## tRNA pseudouridine synthase (PUS1), Bos taurus

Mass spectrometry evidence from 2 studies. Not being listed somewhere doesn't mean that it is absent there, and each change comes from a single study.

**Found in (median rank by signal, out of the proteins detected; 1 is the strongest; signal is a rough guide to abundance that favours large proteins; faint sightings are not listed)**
- granulosa cells; #2100 of 4100 (1 study)
- MDBK cells (Bos taurus with Caprine alphaherpesvirus 1); #2000 of 3100 (1 study)
- MDBK cells; #2000 of 3100 (1 study)